== Eukaryotic translation elongation factor 1 epsilon 1 (Eef1e1) in Rattus norvegicus ==

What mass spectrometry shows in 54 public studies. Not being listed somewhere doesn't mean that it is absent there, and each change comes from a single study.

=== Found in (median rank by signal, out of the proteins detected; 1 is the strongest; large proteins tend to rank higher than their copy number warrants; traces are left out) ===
* INS-1E cells: #1200 of 10000 (1 study)
* RCS cells: #880 of 3400 (1 study)
* oligodendrocyte precursor cells: #1100 of 3400 (1 study)
* spermatocytes: #1300 of 4300 (1 study)
* astrocytes: #1200 of 3700 (1 study)
* spermatids: #1400 of 4200 (1 study)
* PC12 cells: #1400 of 3700 (2 studies, 1200 to 1600)
* primitive heart tube: #1900 of 7100 (1 study)
* ovary: #1200 of 2400 (1 study)
* NR8383 cells: #1800 of 6000 (1 study)
* cultured neuronal cells: #1900 of 6300 (1 study)
* bone marrow mesenchymal stromal cells: #2100 of 7300 (1 study)
* cardiomyocytes: #1600 of 4000 (3 studies, 1300 to 1600)
* glomerulus: #2100 of 6200 (1 study)
* cortical neurons: #1500 of 3300 (2 studies, 1200 to 1900)
* lung: #2400 of 7600 (2 studies, 1800 to 3000)
* kidney tubules: #2100 of 5900 (1 study)
* Sertoli cells: #1800 of 4400 (1 study)
* testis: #1800 of 4400 (2 studies, 1400 to 2300)
* frontal cortex: #2100 of 5800 (2 studies, 1800 to 2400)
* cardiac fibroblasts: #1500 of 2800 (1 study)
* atrial cardiomyocytes: #1900 of 4400 (1 study)
* thymus: #1800 of 3800 (1 study)
* heart primordium: #2500 of 7200 (1 study)
* kidney: #2500 of 6500 (2 studies, 2300 to 2700)
* liver: #2000 of 3600 (6 studies, 1500 to 2700)
* spinal cord: #2800 of 6700 (2 studies, 2500 to 3100)
* INS-1 cells: #2500 of 5000 (1 study)
* right atrium: #2700 of 5700 (1 study)
* hippocampus: #2500 of 4800 (7 studies, 2200 to 3300)
* brain: #2200 of 3300 (3 studies, 1800 to 2600)
* left atrium: #2800 of 5600 (1 study)
* heart: #2600 of 4600 (3 studies, 2000 to 3000)
* left ventricle: #2900 of 5400 (1 study)
* cerebellum molecular layer: #2800 of 5100 (1 study)
* medial prefrontal cortex: #2600 of 4500 (1 study)
* cerebellar white matter: #2800 of 4900 (1 study)
* right ventricle: #2900 of 5300 (1 study)
* R28 cells: #2600 of 4200 (1 study)
* neurointermediate lobe of pituitary: #3600 of 7400 (2 studies)

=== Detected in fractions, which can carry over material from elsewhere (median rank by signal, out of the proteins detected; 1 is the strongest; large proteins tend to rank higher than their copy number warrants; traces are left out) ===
* INS-1E cells, cytoplasm: #560 of 6800 (1 study)
* liver, microsomes: #1000 of 5400 (1 study)

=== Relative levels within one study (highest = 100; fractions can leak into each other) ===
* fractions of INS-1E cells: cytoplasm 100, whole 32, membranes 9, nucleus 3

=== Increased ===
* angiotumoroid (tumor cells plus microvascular fragments) vs microvascular fragment spheroid, in angiotumoroids of primary rat breast tumor cells co-cultured with adipose-derived microvascular fragments in low-attachment culture vs spheroids of rat adipose-derived microvascular fragments grown in low-attachment culture: 1.8-fold (n=4)
* 3 days of differentiation vs undifferentiated myoblasts, in membrane-enriched fraction of rat L6 myoblast cell line differentiated into myotubes: 1.4-fold (n=3)
* 7-day myotubes vs undifferentiated myoblasts, in membrane-enriched fraction of rat L6 myoblast cell line differentiated into myotubes: 1.8-fold (n=3)

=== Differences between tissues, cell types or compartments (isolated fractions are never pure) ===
* cytoplasm vs total lysate, in Rattus norvegicus INS-1E cells: 2.4-fold higher (n=3)
* membrane fraction vs total lysate, in Rattus norvegicus INS-1E cells: 4.2-fold lower (n=3)
* nucleus vs total lysate, in Rattus norvegicus INS-1E cells: 12-fold lower (n=3)